**pdk1 (Protein-serine/threonine kinase), Danio rerio**

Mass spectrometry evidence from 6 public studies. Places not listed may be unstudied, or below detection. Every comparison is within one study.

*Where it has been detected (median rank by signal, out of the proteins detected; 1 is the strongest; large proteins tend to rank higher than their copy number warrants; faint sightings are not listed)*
atrium; rank 1300 of 5300 (1 study)
ventricle; rank 1300 of 5000 (1 study)
embryo; rank 2200 of 7700 (1 study)
PAC2 cells; rank 2300 of 6400 (1 study)
sperm; rank 2100 of 4700 (1 study)
larva; rank 4000 of 6000 (1 study)
larval trunk; rank 4400 of 6800 (1 study)

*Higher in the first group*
day 14 (stationary phase) vs day 8 (exponential phase) — zebrafish PAC2 embryonic cell line cultured cells — 1.5-fold (n=4)
day 28 (late stationary phase) vs day 4 (early exponential phase) — zebrafish PAC2 embryonic cell line cultured cells — 1.9-fold (n=3)